DAB2IP, DAB2 interacting protein in Sus scrofa [A0A5G2QPI5]

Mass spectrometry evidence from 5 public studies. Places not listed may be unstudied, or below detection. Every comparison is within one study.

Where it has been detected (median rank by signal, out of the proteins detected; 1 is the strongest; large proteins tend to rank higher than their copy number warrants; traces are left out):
* oocytes — rank 410 of 1700 (1 study)
* caudate nucleus — rank 1400 of 5100 (1 study)
* granulosa cells — rank 2500 of 4300 (1 study)
* anterior pituitary cells — rank 3600 of 6400 (1 study)
* pancreatic ductal organoids — rank 4800 of 8300 (1 study)